## Homo sapiens LRRC38 (Leucine-rich repeat-containing protein 38) [Q5VT99]

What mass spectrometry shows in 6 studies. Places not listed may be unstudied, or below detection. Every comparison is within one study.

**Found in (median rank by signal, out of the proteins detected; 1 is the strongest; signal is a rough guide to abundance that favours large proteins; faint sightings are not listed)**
- PC-3 cells  #3700 of 9000 (1 study)
- D283 Med cells  #5800 of 9600 (1 study)

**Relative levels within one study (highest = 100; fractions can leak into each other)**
- MOLT-4 cells 100, 697 cells 94, DND-41 cells 90, CCRF-CEM cells 79, down to MHH-CALL-2 cells 2

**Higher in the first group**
- etoposide-resistant WERI-ETOR vs parental WERI-RB1 — human WERI-RB1 retinoblastoma cells — quantified only in WERI-ETOR (n=5)

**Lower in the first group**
- tamoxifen-resistant (TAMR) vs parental, both serum-starved and unstimulated — human MCF7 breast cancer cells — 1.9-fold (n=3)
- long-term zinc treatment vs untreated — human PC-3 prostate cancer cells — quantified only in PC-3 control (n=3)
- compound T (48 h) vs DMSO — human PC3 cells — 2.1-fold (n=3)